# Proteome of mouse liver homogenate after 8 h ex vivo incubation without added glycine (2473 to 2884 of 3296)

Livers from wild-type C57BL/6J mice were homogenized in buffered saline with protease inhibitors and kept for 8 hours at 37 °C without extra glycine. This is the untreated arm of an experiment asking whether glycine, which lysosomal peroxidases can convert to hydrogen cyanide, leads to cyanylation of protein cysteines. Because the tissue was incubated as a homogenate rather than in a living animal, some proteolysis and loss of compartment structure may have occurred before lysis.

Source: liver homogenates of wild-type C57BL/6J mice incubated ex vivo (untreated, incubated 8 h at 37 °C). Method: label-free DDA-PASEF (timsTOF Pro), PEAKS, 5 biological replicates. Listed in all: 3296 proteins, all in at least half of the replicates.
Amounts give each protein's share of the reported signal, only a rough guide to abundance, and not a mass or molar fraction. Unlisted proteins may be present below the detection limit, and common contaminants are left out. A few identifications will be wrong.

Gene	Protein name	Share (ppm)	Seen in
Rpl18a	Large ribosomal subunit protein eL20	17	5/5
Srbd1	S1 RNA-binding domain-containing protein 1	17	5/5
Nfix	Nuclear factor 1 X-type	17	5/5
Pld4	5'-3' exonuclease PLD4	17	5/5
Fam234a	Protein FAM234A	17	5/5
Mpdz	Multiple PDZ domain protein	17	5/5
Znf622	Cytoplasmic 60S subunit biogenesis factor ZNF622	17	5/5
Prpf31	U4/U6 small nuclear ribonucleoprotein Prp31	17	5/5
Ppm1g	Protein phosphatase 1G	17	5/5
Pdk1	[Pyruvate dehydrogenase (acetyl-transferring)] kinase isozyme 1, mitochondrial	17	5/5
Stat5b	Signal transducer and activator of transcription 5B	17	5/5
Necap2	Adaptin ear-binding coat-associated protein 2	17	5/5
Sdf2	Stromal cell-derived factor 2	17	5/5
Vrk3	Serine/threonine-protein kinase VRK3	17	5/5
Pdk2	[Pyruvate dehydrogenase (acetyl-transferring)] kinase isozyme 2, mitochondrial	17	5/5
Nup54	Nuclear pore complex protein Nup54	17	5/5
Isg15	Ubiquitin-like protein ISG15	17	5/5
Vbp1	Prefoldin subunit 3	17	5/5
Plppr3	Phospholipid phosphatase-related protein type 3	17	5/5
Ppp1ca	Serine/threonine-protein phosphatase PP1-alpha catalytic subunit	17	5/5
Kpna2	Importin subunit alpha-1	17	5/5
Uap1l1	UDP-N-acetylhexosamine pyrophosphorylase-like protein 1	17	5/5
Pld3	5'-3' exonuclease PLD3	17	5/5
Ralb	Ras-related protein Ral-B	17	5/5
Nfib	Nuclear factor 1 B-type	17	5/5
Dpy19l1	Protein C-mannosyl-transferase DPY19L1	17	5/5
Kif1b	Kinesin-like protein KIF1B	17	5/5
Mrpl27	Large ribosomal subunit protein bL27m	17	5/5
Hsd3b7	3 beta-hydroxysteroid dehydrogenase type 7	16	5/5
Ciao3	Cytosolic iron-sulfur assembly component 3	16	5/5
Ddx21	Nucleolar RNA helicase 2	16	5/5
Adpgk	ADP-dependent glucokinase	16	5/5
Lias	Lipoyl synthase, mitochondrial	16	5/5
Nmt2	Glycylpeptide N-tetradecanoyltransferase 2	16	5/5
Pspc1	Paraspeckle component 1	16	5/5
Abca1	Phospholipid-transporting ATPase ABCA1	16	5/5
Cask	Peripheral plasma membrane protein CASK	16	5/5
Tysnd1	Peroxisomal leader peptide-processing protease	16	5/5
Cpne1	Copine-1	16	5/5
Dguok	Deoxyguanosine kinase, mitochondrial	16	5/5
Atxn2l	Ataxin-2-like protein	16	5/5
Lars2	Probable leucine--tRNA ligase, mitochondrial	16	5/5
Mapk3	Mitogen-activated protein kinase 3	16	5/5
Pex16	Peroxisomal membrane protein PEX16	16	5/5
Tinagl1	Tubulointerstitial nephritis antigen-like	16	5/5
Agpat3	1-acyl-sn-glycerol-3-phosphate acyltransferase gamma	16	5/5
Lama4	Laminin subunit alpha-4	16	5/5
Pakap	PALM2-AKAP2 fusion protein	16	5/5
Wdr11	WD repeat-containing protein 11	16	5/5
Uros	Uroporphyrinogen-III synthase	16	5/5
Coq6	Ubiquinone biosynthesis monooxygenase COQ6, mitochondrial	16	5/5
Ckap4	Cytoskeleton-associated protein 4	16	5/5
Mrpl22	Large ribosomal subunit protein uL22m	16	5/5
Mrpl24	Large ribosomal subunit protein uL24m	16	5/5
Tm9sf2	Transmembrane 9 superfamily member 2	16	5/5
Slc25a42	Mitochondrial coenzyme A transporter SLC25A42	16	5/5
Mrps10	Small ribosomal subunit protein uS10m	16	5/5
Dnajc8	DnaJ homolog subfamily C member 8	16	5/5
Acsl4	Long-chain-fatty-acid--CoA ligase 4	16	5/5
Nub1	NEDD8 ultimate buster 1	16	5/5
Ublcp1	Ubiquitin-like domain-containing CTD phosphatase 1	16	5/5
Sirt3	NAD-dependent protein deacetylase sirtuin-3	16	5/5
Nectin2	Nectin-2	16	5/5
P01864	Ig gamma-2A chain C region secreted form	16	5/5
Tcerg1	Transcription elongation regulator 1	16	5/5
Dst	Dystonin	16	5/5
Bles03	UPF0696 protein C11orf68 homolog	15	5/5
Mocs2	Molybdopterin synthase catalytic subunit	15	5/5
Gadd45gip1	Large ribosomal subunit protein mL64	15	5/5
Cnot1	CCR4-NOT transcription complex subunit 1	15	5/5
Prpf6	Pre-mRNA-processing factor 6	15	5/5
Cgnl1	Cingulin-like protein 1	15	5/5
Commd10	COMM domain-containing protein 10	15	5/5
Dusp23	Dual specificity protein phosphatase 23	15	5/5
Smap1	Stromal membrane-associated protein 1	15	5/5
Mmaa	Methylmalonic aciduria type A homolog, mitochondrial	15	5/5
Smarcb1	SWI/SNF-related matrix-associated actin-dependent regulator of chromatin subfamily B member 1	15	5/5
Snrnp70	U1 small nuclear ribonucleoprotein 70 kDa	15	5/5
Stambp	STAM-binding protein	15	5/5
Serpinb5	Serpin B5	15	5/5
Tbcd	Tubulin-specific chaperone D	15	5/5
Nup155	Nuclear pore complex protein Nup155	15	5/5
Hax1	HCLS1-associated protein X-1	15	5/5
Gpcpd1	Glycerophosphocholine phosphodiesterase GPCPD1	15	5/5
Abcb1a	ATP-dependent translocase ABCB1	15	5/5
Tapbpl	Tapasin-related protein	15	5/5
Asrgl1	Isoaspartyl peptidase/L-asparaginase	15	5/5
Hgs	Hepatocyte growth factor-regulated tyrosine kinase substrate	15	5/5
Tppp	Tubulin polymerization-promoting protein	15	5/5
Ubr1	E3 ubiquitin-protein ligase UBR1	15	5/5
Snap29	Synaptosomal-associated protein 29	15	5/5
Snrpb	Small nuclear ribonucleoprotein-associated protein B	15	5/5
Hspbp1	Hsp70-binding protein 1	15	5/5
Pck2	Phosphoenolpyruvate carboxykinase [GTP], mitochondrial	15	5/5
Abcb6	ATP-binding cassette sub-family B member 6	15	5/5
Snx4	Sorting nexin-4	15	5/5
Usp19	Ubiquitin carboxyl-terminal hydrolase 19	15	5/5
Timm29	Mitochondrial import inner membrane translocase subunit Tim29	15	5/5
Tpm1	Tropomyosin alpha-1 chain	15	5/5
Erlin2	Erlin-2	15	5/5
Prpf4	U4/U6 small nuclear ribonucleoprotein Prp4	15	5/5
Akt1s1	Proline-rich AKT1 substrate 1	15	5/5
Vars2	Valine--tRNA ligase, mitochondrial	15	5/5
Trmt5	tRNA (guanine(37)-N(1))-methyltransferase	14	5/5
Parp3	Protein mono-ADP-ribosyltransferase PARP3	14	5/5
Nhp2	H/ACA ribonucleoprotein complex subunit 2	14	5/5
Arl3	ADP-ribosylation factor-like protein 3	14	5/5
Bola3	BolA-like protein 3	14	5/5
Tars2	Threonine--tRNA ligase, mitochondrial	14	5/5
Mrpl4	Large ribosomal subunit protein uL4m	14	5/5
Proc	Vitamin K-dependent protein C	14	5/5
Ppox	Protoporphyrinogen oxidase	14	5/5
Palld	Palladin	14	5/5
Nasp	Nuclear autoantigenic sperm protein	14	5/5
Dhodh	Dihydroorotate dehydrogenase (quinone), mitochondrial	14	5/5
Tstd3	Thiosulfate sulfurtransferase/rhodanese-like domain-containing protein 3	14	3/5
Galk2	N-acetylgalactosamine kinase	14	5/5
Rbpms	RNA-binding protein with multiple splicing	14	5/5
Vps45	Vacuolar protein sorting-associated protein 45	14	5/5
Unc93b1	Protein unc-93 homolog B1	14	5/5
Lrba	Lipopolysaccharide-responsive and beige-like anchor protein	14	5/5
Rab24	Ras-related protein Rab-24	14	5/5
Rab43	Ras-related protein Rab-43	14	5/5
Tradd	Tumor necrosis factor receptor type 1-associated DEATH domain protein	14	5/5
Yars2	Tyrosine--tRNA ligase, mitochondrial	14	5/5
Abraxas2	BRISC complex subunit Abraxas 2	14	5/5
Ergic1	Endoplasmic reticulum-Golgi intermediate compartment protein 1	14	5/5
Pik3ap1	Phosphoinositide 3-kinase adapter protein 1	14	5/5
Mlxipl	Carbohydrate-responsive element-binding protein	14	5/5
Flot2	Flotillin-2	14	5/5
Slc27a4	Long-chain fatty acid transport protein 4	14	5/5
Pam16	Mitochondrial import inner membrane translocase subunit TIM16	14	5/5
Isca2	Iron-sulfur cluster assembly 2 homolog, mitochondrial	14	5/5
Pcbd2	Pterin-4-alpha-carbinolamine dehydratase 2	14	4/5
Sh3bgrl3	SH3 domain-binding glutamic acid-rich-like protein 3	14	5/5
Rbm12	RNA-binding protein 12	14	5/5
Ppp1cc	Serine/threonine-protein phosphatase PP1-gamma catalytic subunit	14	5/5
Gripap1	GRIP1-associated protein 1	14	5/5
Htatsf1	17S U2 SnRNP complex component HTATSF1	14	5/5
Os9	Protein OS-9	14	5/5
Bnip1	Vesicle transport protein SEC20	14	5/5
Idnk	Probable gluconokinase	14	5/5
Tbc1d13	TBC1 domain family member 13	14	5/5
Vps35l	VPS35 endosomal protein-sorting factor-like	14	5/5
Tex2	Testis-expressed protein 2	14	5/5
Etnk2	Ethanolamine kinase 2	14	5/5
Nup62	Nuclear pore glycoprotein p62	14	5/5
Arfgef1	Brefeldin A-inhibited guanine nucleotide-exchange protein 1	14	5/5
Nudcd1	NudC domain-containing protein 1	14	5/5
Tra2b	Transformer-2 protein homolog beta	14	5/5
Rpl39	Large ribosomal subunit protein eL39	14	5/5
Rai14	Ankycorbin	14	5/5
Cpsf6	Cleavage and polyadenylation specificity factor subunit 6	14	5/5
Aip	AH receptor-interacting protein	14	5/5
Herc4	Probable E3 ubiquitin-protein ligase HERC4	14	5/5
Icam1	Intercellular adhesion molecule 1	14	5/5
Ank3	Ankyrin-3	14	5/5
Gapvd1	GTPase-activating protein and VPS9 domain-containing protein 1	14	5/5
Nisch	Nischarin	14	5/5
Cul4a	Cullin-4A	14	5/5
Col6a5	Collagen alpha-5(VI) chain	14	5/5
Eloa	Elongin-A	14	5/5
Abcf2	ATP-binding cassette sub-family F member 2	14	5/5
Ccar1	Cell division cycle and apoptosis regulator protein 1	14	5/5
Atg5	Autophagy protein 5	14	5/5
Stard9	StAR-related lipid transfer protein 9	14	5/5
St6gal1	Beta-galactoside alpha-2,6-sialyltransferase 1	14	5/5
Hdac1	Histone deacetylase 1	13	5/5
Pex13	Peroxisomal membrane protein PEX13	13	5/5
Agk	Acylglycerol kinase, mitochondrial	13	5/5
Spcs2	Signal peptidase complex subunit 2	13	5/5
Gprin3	G protein-regulated inducer of neurite outgrowth 3	13	5/5
Rabgap1	Rab GTPase-activating protein 1	13	5/5
Snta1	Alpha-1-syntrophin	13	5/5
Nadk	NAD kinase	13	5/5
Htt	Huntingtin	13	5/5
Snap23	Synaptosomal-associated protein 23	13	5/5
Selenos	Selenoprotein S	13	5/5
Lancl2	LanC-like protein 2	13	5/5
Ube4a	Ubiquitin conjugation factor E4 A	13	5/5
Abcf3	ATP-binding cassette sub-family F member 3	13	5/5
Trrap	Transformation/transcription domain-associated protein	13	5/5
Rnf40	E3 ubiquitin-protein ligase BRE1B	13	5/5
Nup133	Nuclear pore complex protein Nup133	13	5/5
Ltn1	E3 ubiquitin-protein ligase listerin	13	5/5
Cdv3	Protein CDV3	13	5/5
Mrpl55	Large ribosomal subunit protein mL55	13	5/5
Stk24	Serine/threonine-protein kinase 24	13	5/5
Naga	Alpha-N-acetylgalactosaminidase	13	5/5
Tgfbi	Transforming growth factor-beta-induced protein ig-h3	13	5/5
Rbpms2	RNA-binding protein with multiple splicing 2	13	5/5
Sphk2	Sphingosine kinase 2	13	5/5
Bola2	BolA-like protein 2	13	5/5
Ppp4r3a	Serine/threonine-protein phosphatase 4 regulatory subunit 3A	13	5/5
Aars2	Alanine--tRNA ligase, mitochondrial	13	5/5
Pafah2	Platelet-activating factor acetylhydrolase 2, cytoplasmic	13	5/5
Ist1	IST1 homolog	13	5/5
Fcho2	F-BAR domain only protein 2	13	5/5
Scfd2	Sec1 family domain-containing protein 2	13	5/5
Lifr	Leukemia inhibitory factor receptor	13	5/5
Wdr91	WD repeat-containing protein 91	13	5/5
Ddx3y	ATP-dependent RNA helicase DDX3Y	13	5/5
Mipep	Mitochondrial intermediate peptidase	13	5/5
Hdhd5	Haloacid dehalogenase-like hydrolase domain-containing 5	13	5/5
Ube2i	SUMO-conjugating enzyme UBC9	13	5/5
Gns	N-acetylglucosamine-6-sulfatase	13	5/5
Ankrd28	Serine/threonine-protein phosphatase 6 regulatory ankyrin repeat subunit A	13	5/5
Ik	Protein Red	13	5/5
Elp4	Elongator complex protein 4	13	5/5
Dnajc1	DnaJ homolog subfamily C member 1	13	5/5
Gnaq	Guanine nucleotide-binding protein G(q) subunit alpha	13	5/5
Ptbp2	Polypyrimidine tract-binding protein 2	13	5/5
Lrrfip2	Leucine-rich repeat flightless-interacting protein 2	13	5/5
Tdrd3	Tudor domain-containing protein 3	13	5/5
Baiap2l1	BAR/IMD domain-containing adapter protein 2-like 1	13	5/5
Stx17	Syntaxin-17	13	5/5
Rpl22l1	Ribosomal protein eL22-like 1	13	5/5
Exoc8	Exocyst complex component 8	13	5/5
Tymp	Thymidine phosphorylase	12	5/5
Eno2	Gamma-enolase	12	5/5
Mrps30	Large ribosomal subunit protein mL65	12	5/5
Nhlrc2	NHL repeat-containing protein 2	12	5/5
Plbd2	Putative phospholipase B-like 2	12	5/5
Crp	C-reactive protein	12	5/5
Mrps28	Small ribosomal subunit protein bS1m	12	5/5
Rpa2	Replication protein A 32 kDa subunit	12	5/5
Synj1	Synaptojanin-1	12	5/5
Nfia	Nuclear factor 1 A-type	12	5/5
Slc6a12	Sodium- and chloride-dependent betaine transporter	12	5/5
Arf6	ADP-ribosylation factor 6	12	5/5
Smchd1	Structural maintenance of chromosomes flexible hinge domain-containing protein 1	12	5/5
Mcts1	Malignant T-cell-amplified sequence 1	12	5/5
Psmg1	Proteasome assembly chaperone 1	12	5/5
Aagab	Alpha- and gamma-adaptin-binding protein p34	12	5/5
Elp1	Elongator complex protein 1	12	5/5
Inf2	Inverted formin-2	12	5/5
Esyt2	Extended synaptotagmin-2	12	5/5
Lsm1	U6 snRNA-associated Sm-like protein LSm1	12	5/5
Pon2	Serum paraoxonase/arylesterase 2	12	5/5
Septin8	Septin-8	12	5/5
Nxf1	Nuclear RNA export factor 1	12	5/5
Cyp2a5	Cytochrome P450 2A5	12	5/5
Pycard	Apoptosis-associated speck-like protein containing a CARD	12	5/5
Alg2	Alpha-1,3/1,6-mannosyltransferase ALG2	12	5/5
Fscn1	Fascin	12	5/5
Plrg1	Pleiotropic regulator 1	12	5/5
Parp10	Protein mono-ADP-ribosyltransferase PARP10	12	5/5
Pls1	Plastin-1	12	5/5
Txndc15	Thioredoxin domain-containing protein 15	12	5/5
Bhmt2	S-methylmethionine--homocysteine S-methyltransferase BHMT2	12	5/5
Mon1a	Vacuolar fusion protein MON1 homolog A	12	5/5
Fbxo7	F-box only protein 7	12	5/5
Prmt5	Protein arginine N-methyltransferase 5	12	5/5
Raver1	Ribonucleoprotein PTB-binding 1	12	5/5
Znrd2	Protein ZNRD2	12	5/5
Sgk2	Serine/threonine-protein kinase Sgk2	12	5/5
Nifk	MKI67 FHA domain-interacting nucleolar phosphoprotein	12	5/5
Prune1	Exopolyphosphatase PRUNE1	12	5/5
Ogfr	Opioid growth factor receptor	12	5/5
Homer1	Homer protein homolog 1	12	5/5
Acnat2	Acyl-coenzyme A amino acid N-acyltransferase 2	12	5/5
Shroom2	Protein Shroom2	12	5/5
Ranbp10	Ran-binding protein 10	12	5/5
Cstf2	Cleavage stimulation factor subunit 2	12	5/5
Baz1b	Tyrosine-protein kinase BAZ1B	12	5/5
Cab39	Calcium-binding protein 39	12	5/5
Srgap2	SLIT-ROBO Rho GTPase-activating protein 2	12	5/5
Prmt9	Protein arginine N-methyltransferase 9	12	5/5
Rbm15	RNA-binding protein 15	12	5/5
Nop2	28S rRNA (cytosine-C(5))-methyltransferase	12	5/5
Seh1l	Nucleoporin SEH1	12	5/5
Arl6ip5	PRA1 family protein 3	11	5/5
Akt2	RAC-beta serine/threonine-protein kinase	11	5/5
U2af1	Splicing factor U2AF 35 kDa subunit	11	5/5
Zbtb20	Zinc finger and BTB domain-containing protein 20	11	5/5
Pten	Phosphatidylinositol 3,4,5-trisphosphate 3-phosphatase and dual-specificity protein phosphatase PTEN	11	5/5
Sarnp	SAP domain-containing ribonucleoprotein	11	5/5
Crlf3	Cytokine receptor-like factor 3	11	5/5
Fhit	Bis(5'-adenosyl)-triphosphatase	11	5/5
Cyp2a4	Cytochrome P450 2A4	11	5/5
Ppp1r12b	Protein phosphatase 1 regulatory subunit 12B	11	5/5
Phykpl	5-phosphohydroxy-L-lysine phospho-lyase	11	5/5
Adprh	ADP-ribosylhydrolase ARH1	11	5/5
Elmo3	Engulfment and cell motility protein 3	11	5/5
Ppp4c	Serine/threonine-protein phosphatase 4 catalytic subunit	11	5/5
Ppp1cb	Serine/threonine-protein phosphatase PP1-beta catalytic subunit	11	5/5
Nudt3	Diphosphoinositol polyphosphate phosphohydrolase 1	11	5/5
Itsn2	Intersectin-2	11	5/5
Bcas2	Pre-mRNA-splicing factor SPF27	11	5/5
Zpr1	Zinc finger protein ZPR1	11	5/5
Snrnp40	U5 small nuclear ribonucleoprotein 40 kDa protein	11	5/5
Hspa13	Heat shock 70 kDa protein 13	11	5/5
Dysf	Dysferlin	11	5/5
Thtpa	Thiamine-triphosphatase	11	5/5
Rbm42	RNA-binding protein 42	11	5/5
Atp9b	Probable phospholipid-transporting ATPase IIB	11	5/5
Sf3a2	Splicing factor 3A subunit 2	11	5/5
Usp39	Ubiquitin carboxyl-terminal hydrolase 39	11	5/5
Vps18	Vacuolar protein sorting-associated protein 18 homolog	11	5/5
Atp1a2	Sodium/potassium-transporting ATPase subunit alpha-2	11	5/5
Rcc1l	RCC1-like G exchanging factor-like protein	11	5/5
Rcn2	Reticulocalbin-2	11	5/5
H2-Aa	H-2 class II histocompatibility antigen, A-B alpha chain	11	5/5
Nucks1	Nuclear ubiquitous casein and cyclin-dependent kinase substrate 1	11	5/5
Mtm1	Myotubularin	11	5/5
C1s1	Complement C1s-1 subcomponent	11	5/5
Ccnk	Cyclin-K	11	5/5
Atp2a1	Sarcoplasmic/endoplasmic reticulum calcium ATPase 1	11	5/5
Rpa1	Replication protein A 70 kDa DNA-binding subunit	11	5/5
Mark2	Serine/threonine-protein kinase MARK2	11	5/5
Dhx29	ATP-dependent RNA helicase DHX29	11	5/5
Osgep	tRNA N6-adenosine threonylcarbamoyltransferase	11	5/5
Fmr1	Fragile X messenger ribonucleoprotein 1	11	5/5
Wfs1	Wolframin	11	5/5
Man1a2	Mannosyl-oligosaccharide 1,2-alpha-mannosidase IB	11	5/5
Naa35	N-alpha-acetyltransferase 35, NatC auxiliary subunit	11	5/5
Fn3krp	Ketosamine-3-kinase	11	5/5
Plod1	Procollagen-lysine,2-oxoglutarate 5-dioxygenase 1	11	5/5
Drg2	Developmentally-regulated GTP-binding protein 2	11	5/5
Spart	Spartin	11	5/5
Ttll12	Tubulin--tyrosine ligase-like protein 12	11	5/5
Amt	Aminomethyltransferase, mitochondrial	11	5/5
Bclaf1	Bcl-2-associated transcription factor 1	11	5/5
Aak1	AP2-associated protein kinase 1	11	5/5
Washc5	WASH complex subunit 5	11	5/5
Wdr81	WD repeat-containing protein 81	11	5/5
Tex264	Testis-expressed protein 264 homolog	10	5/5
Nfs1	Cysteine desulfurase	10	5/5
Gnao1	Guanine nucleotide-binding protein G(o) subunit alpha	10	5/5
Shoc2	Leucine-rich repeat protein SHOC-2	10	5/5
Pdzd11	PDZ domain-containing protein 11	10	5/5
Swap70	Switch-associated protein 70	10	5/5
Serpina10	Protein Z-dependent protease inhibitor	10	5/5
Lrrc57	Leucine-rich repeat-containing protein 57	10	5/5
Pym1	Partner of Y14 and mago	10	5/5
Arf4	ADP-ribosylation factor 4	10	5/5
Phka2	Phosphorylase b kinase regulatory subunit alpha, liver isoform	10	5/5
Als2	Alsin	10	5/5
Zc3h11a	Zinc finger CCCH domain-containing protein 11A	10	5/5
Lgals8	Galectin-8	10	5/5
Xiap	E3 ubiquitin-protein ligase XIAP	10	5/5
Actr10	Actin-related protein 10	10	5/5
Inpp5b	Type II inositol 1,4,5-trisphosphate 5-phosphatase	10	5/5
Mrpl38	Large ribosomal subunit protein mL38	10	5/5
Npm3	Nucleoplasmin-3	10	5/5
Smarce1	SWI/SNF-related matrix-associated actin-dependent regulator of chromatin subfamily E member 1	10	5/5
Atp2b1	Plasma membrane calcium-transporting ATPase 1	10	5/5
Cfh	Complement factor H	10	5/5
Prpf38a	Pre-mRNA-splicing factor 38A	10	5/5
Armt1	Damage-control phosphatase ARMT1	10	5/5
Letmd1	LETM1 domain-containing protein 1	10	5/5
Tmem126a	Transmembrane protein 126A	10	5/5
Chtop	Chromatin target of PRMT1 protein	10	5/5
Osbpl8	Oxysterol-binding protein-related protein 8	10	5/5
Commd3	COMM domain-containing protein 3	10	5/5
Ubr2	E3 ubiquitin-protein ligase UBR2	10	5/5
Lypla2	Acyl-protein thioesterase 2	10	5/5
Ears2	Nondiscriminating glutamyl-tRNA synthetase EARS2, mitochondrial	10	5/5
Arl8a	ADP-ribosylation factor-like protein 8A	10	5/5
Babam1	BRISC and BRCA1-A complex member 1	10	5/5
Hip1	Huntingtin-interacting protein 1	10	5/5
Gga1	ADP-ribosylation factor-binding protein GGA1	10	5/5
Colgalt1	Procollagen galactosyltransferase 1	9.9	5/5
Dync2h1	Cytoplasmic dynein 2 heavy chain 1	9.9	5/5
Arhgef10l	Rho guanine nucleotide exchange factor 10-like protein	9.9	5/5
Mrps11	Small ribosomal subunit protein uS11m	9.9	5/5
Stag2	Cohesin subunit SA-2	9.9	5/5
Mrps6	Small ribosomal subunit protein bS6m	9.9	5/5
Pank1	Pantothenate kinase 1	9.8	5/5
Cstf1	Cleavage stimulation factor subunit 1	9.8	5/5
Psme4	Proteasome activator complex subunit 4	9.8	5/5
Actc1	Actin, alpha cardiac muscle 1	9.8	5/5
Ptk2	Focal adhesion kinase 1	9.8	5/5
Cnot11	CCR4-NOT transcription complex subunit 11	9.7	5/5
Rptor	Regulatory-associated protein of mTOR	9.7	5/5
Otud6b	Deubiquitinase OTUD6B	9.7	5/5
Rnf121	E3 ubiquitin ligase Rnf121	9.6	5/5
Sbf1	Myotubularin-related protein 5	9.6	5/5
Tap1	Antigen peptide transporter 1	9.6	5/5
Gcc1	GRIP and coiled-coil domain-containing protein 1	9.6	5/5
Ago2	Protein argonaute-2	9.5	5/5
H2-Q10	H-2 class I histocompatibility antigen, Q10 alpha chain	9.5	5/5
Emc3	ER membrane protein complex subunit 3	9.5	5/5
Prkab1	5'-AMP-activated protein kinase subunit beta-1	9.4	5/5
Mrpl50	Large ribosomal subunit protein mL50	9.4	5/5
Gltpd2	Glycolipid transfer protein domain-containing protein 2	9.4	5/5
Pclo	Protein piccolo	9.4	5/5
Gnas	Guanine nucleotide-binding protein G(s) subunit alpha isoforms XLas	9.3	5/5
Dnajc7	DnaJ homolog subfamily C member 7	9.3	5/5
Samd9l	Sterile alpha motif domain-containing protein 9-like	9.3	5/5
Reps2	RalBP1-associated Eps domain-containing protein 2	9.3	5/5
Fnta	Protein farnesyltransferase/geranylgeranyltransferase type-1 subunit alpha	9.3	5/5
Wapl	Wings apart-like protein homolog	9.3	5/5
Fbxl4	F-box/LRR-repeat protein 4	9.3	5/5
Septin4	Septin-4	9.2	5/5
Hbb-b2	Hemoglobin subunit beta-2	9.2	5/5
Dus3l	tRNA-dihydrouridine(47) synthase [NAD(P)(+)]-like	9.2	5/5
Arhgap35	Rho GTPase-activating protein 35	9.2	5/5
Bco2	Carotenoid-cleaving dioxygenase, mitochondrial	9.2	5/5
Pik3c2a	Phosphatidylinositol 4-phosphate 3-kinase C2 domain-containing subunit alpha	9.2	5/5
Nubp2	Cytosolic Fe-S cluster assembly factor NUBP2	9.2	5/5
Cybb	NADPH oxidase 2	9.2	5/5
Rbm17	Splicing factor 45	9.1	5/5
Naa25	N-alpha-acetyltransferase 25, NatB auxiliary subunit	9.1	5/5
Nfkb1	Nuclear factor NF-kappa-B p105 subunit	9.1	5/5
Ube2v1	Ubiquitin-conjugating enzyme E2 variant 1	9.1	5/5
Otulin	Ubiquitin thioesterase otulin	9.1	5/5
Map2k4	Dual specificity mitogen-activated protein kinase kinase 4	9.1	5/5
Rmnd1	Required for meiotic nuclear division protein 1 homolog	9.1	5/5
Strn4	Striatin-4	9.1	5/5
Cxadr	Coxsackievirus and adenovirus receptor homolog	9.1	5/5
Abcd2	ATP-binding cassette sub-family D member 2	9.1	5/5